## LOC123182510 – Carboxypeptidase in Triticum aestivum

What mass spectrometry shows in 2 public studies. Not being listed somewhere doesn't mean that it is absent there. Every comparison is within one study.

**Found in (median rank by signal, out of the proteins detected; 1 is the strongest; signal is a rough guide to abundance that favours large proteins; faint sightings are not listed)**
  wheat flour; rank 500 of 1900 (1 study)
  sourdough (microbial community with Triticum aestivum); rank 710 of 2500 (1 study)
  leaf; rank 1700 of 4100 (1 study)